# ACTR3 (Uncharacterized protein), Cavia porcellus

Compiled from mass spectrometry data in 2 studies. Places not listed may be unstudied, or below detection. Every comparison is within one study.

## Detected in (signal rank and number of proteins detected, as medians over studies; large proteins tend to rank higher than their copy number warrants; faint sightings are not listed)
- choroid  rank 620 of 6700 (1 study)
- sclera  rank 710 of 6100 (1 study)
- retina  rank 1000 of 6600 (1 study)
- cochlea  rank 490 of 1300 (1 study)